# CASP8 (Caspase 8), Chlorocebus sabaeus [A0A0D9REG4]

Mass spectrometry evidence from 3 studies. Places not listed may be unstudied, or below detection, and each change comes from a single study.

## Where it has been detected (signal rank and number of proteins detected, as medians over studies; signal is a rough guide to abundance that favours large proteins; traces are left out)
  Vero E6 cells  no. 2900 of 5100 (2 studies, 2200 to 3500)
  Vero E6 cells (Chlorocebus sabaeus with Severe acute respiratory syndrome coronavirus 2)  no. 3200 of 6100 (1 study)
  COS-7 cells  no. 4400 of 7900 (1 study)